Pancreatic lipase-related protein 2 (PNLIPRP2) in Homo sapiens

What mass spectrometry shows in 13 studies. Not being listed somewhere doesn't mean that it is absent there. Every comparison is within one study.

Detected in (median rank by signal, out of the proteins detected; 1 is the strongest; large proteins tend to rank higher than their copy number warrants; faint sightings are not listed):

  pancreas — no. 73 of 2600 (6 studies, 17 to 1800)
  exocrine pancreas — no. 130 of 5800 (2 studies, 62 to 190)
  exocrine pancreas parenchyma — no. 160 of 2500 (1 study)
  pancreatic islets — no. 410 of 4700 (3 studies, 200 to 530)
  feces — no. 180 of 610 (1 study)
  feces (microbial community with Homo sapiens) — no. 250 of 550 (1 study)
  pancreatic stroma — no. 1100 of 2000 (1 study)

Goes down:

  neoplastic parenchyma vs histologically healthy acinar parenchyma — microdissected parenchymal regions of pancreas from pancreatic ductal adenocarcinoma patients — 18× (n=9)
  pancreatoblastoma vs normal — formalin-fixed paraffin-embedded pancreas tissue from people — 520× (n=9)
  pancreatic ductal adenocarcinoma vs normal — formalin-fixed paraffin-embedded pancreas tissue from people — 800× (n=9)
  pancreatoblastoma vs acinar cell carcinoma — formalin-fixed paraffin-embedded pancreas tissue from people — 53× (n=10)